ZMO0499 (Penicillin-binding protein, 1A family) in Zymomonas mobilis

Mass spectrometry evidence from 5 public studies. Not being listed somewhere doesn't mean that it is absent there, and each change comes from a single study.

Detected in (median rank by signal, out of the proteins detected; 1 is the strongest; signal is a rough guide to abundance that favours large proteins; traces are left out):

- cultured cells: no. 410 of 1500 (5 studies, 400 to 550)

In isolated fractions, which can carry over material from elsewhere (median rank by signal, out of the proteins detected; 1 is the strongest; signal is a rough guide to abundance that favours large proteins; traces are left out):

- cultured cells, culture medium: no. 310 of 1200 (1 study)

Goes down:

- extracellular fraction (culture supernatant) of Zymomonas mobilis ZM4 expressing Caulobacter crescentus glycosyl hydrolase GH3 | cellobiose-adapted growth vs glucose growth | 2.1× (n=3)
- extracellular fraction (culture supernatant) of Zymomonas mobilis ZM4 expressing Caulobacter crescentus glycosyl hydrolase GH3 | sucrose-adapted growth vs glucose growth | 1.6× (n=3)
- Zymomonas mobilis ZM4 cultures grown anaerobically | 50% hydrolysate vs minimal medium | 1.6× (n=3)
- Zymomonas mobilis ZM4 cultures grown anaerobically | 100% hydrolysate vs minimal medium | 1.8× (n=3)
- Zymomonas mobilis ZM4 cultures grown anaerobically | 0.15 M isobutanol vs untreated minimal medium | 1.8× (n=4)